## Nr2c1 (Nuclear receptor subfamily 2 group C member 1) in Mus musculus

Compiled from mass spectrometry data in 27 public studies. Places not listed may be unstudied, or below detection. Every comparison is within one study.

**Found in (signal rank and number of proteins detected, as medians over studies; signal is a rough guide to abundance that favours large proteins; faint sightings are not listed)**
• late 2-cell embryo  #1800 of 5200 (2 studies, 1700 to 1900)
• E0771 cells  #2100 of 6000 (1 study)
• IMG microglial cells  #3300 of 7700 (2 studies, 1300 to 5300)
• muscle stem cells  #3300 of 6900 (1 study)
• NIH-3T3 cells  #3400 of 5700 (1 study)
• microglia  #4000 of 7000 (3 studies, 4000 to 6400)
• lung adenocarcinoma cells  #3800 of 5500 (1 study)
• embryonic fibroblasts  #4500 of 7000 (2 studies, 4300 to 4700)
• mast cells  #4300 of 6600 (1 study)
• blood progenitor cells  #5100 of 8300 (1 study)
• MIN6 cells  #5200 of 8300 (1 study)
• hepatoma cells  #5400 of 8600 (1 study)

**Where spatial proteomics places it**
• nuclear chromatin  E14TG2a cells
• chromatin  E14TG2a cells

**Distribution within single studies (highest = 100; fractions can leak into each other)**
• blastocyst 100, morula 81, 4-cell embryo 78, late 2-cell embryo 75, down to late 1-cell embryo 49
• microglia 100, cultured microglia 9, BV-2 cells 5
• fractions of neural stem cells: nucleus 100, whole 38, cytosol 24

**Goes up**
• primary B cells from mouse lymph nodes | activated vs naive | quantified only in Activated control (n=3)
• CD19+ B cells sorted from lymph nodes of adult C57BL/6 mice | LPS and IL-4 (24 h) vs naive | 1.9-fold (n=3)
• splenic CD23+ B cells from mice, purified and stimulated in vitro | TLR9 ligand added vs none, in Rock1 knockout B cells stimulated with anti-IgM and anti-CD40 | 1.3-fold (n=4)
• B cells purified from lymph nodes of adult C57BL/6 mice | anti-CD40 + IL-4 (40 h) vs naive | 2.8-fold (n=3)
• B cells purified from lymph nodes of adult C57BL/6 mice | anti-IgM + anti-CD40 + IL-4 (40 h) vs naive | 2-fold (n=3)
• B cells purified from lymph nodes of adult C57BL/6 mice | anti-IgM + IL-4 (40 h) vs naive | 2.5-fold (n=3)
• mouse embryonic stem cell-derived gastruloids | 120 h vs 0 h | quantified only in 120 h (n=3)
• sorted male germ cells from mouse testis | early pachytene vs zygotene spermatocytes | 3-fold (n=3)

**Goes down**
• splenic follicular B cells from mice, sorted and activated in culture with anti-IgM and IL-4 for 24 h | Myc knockout vs control | 1.7-fold (n=3)
• membrane fraction of bone marrow cells from INR leukemic mice co-cultured with bone marrow endothelial cells | Compound 27 Elovl1 inhibitor (7 days) vs vehicle | 2.6-fold (n=3)
• cultured primary mouse mast cells | IgE and IL-33 vs untreated | 1.6-fold (n=4)
• cultured primary mouse mast cells | IgE, IL-4 and IL-33 vs untreated | 1.7-fold (n=4)

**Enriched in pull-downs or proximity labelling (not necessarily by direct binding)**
• anti-HA pull-downs from mouse B3 pre-B cells | HA-IKZF1 wild-type pull-down vs control cells pull-down | quantified only in IKZF1 wild type (n=3)
• streptavidin pull-downs from mouse embryonic stem cells stably expressing BirA* fusion proteins | BirA*-LSD1 pull-down vs BirA*-NLS, before retinoic acid | 2.4-fold (n=4)
• streptavidin pull-downs from mouse embryonic stem cells stably expressing BirA* fusion proteins | BirA*-LSD1 pull-down vs BirA*-NLS, retinoic acid for 24 h | 2.7-fold (n=4)
• streptavidin pull-downs from mouse embryonic stem cells stably expressing BirA* fusion proteins | BirA*-LSD1 pull-down vs BirA*-NLS, retinoic acid for 66 h | 3-fold (n=4)

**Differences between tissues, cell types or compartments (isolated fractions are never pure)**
• mouse neural stem cells | nucleus vs whole cell input | 2.6-fold higher (n=4)
• mouse neural stem cells | nucleus vs cytosol | 4.1-fold higher (n=4)

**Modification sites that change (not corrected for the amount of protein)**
• S338 phosphorylation (Q505F1): mouse embryonic stem cells grown in SILAC medium | etoposide (0.5 µM, 4 h) vs untreated | 2.4-fold higher (n=2)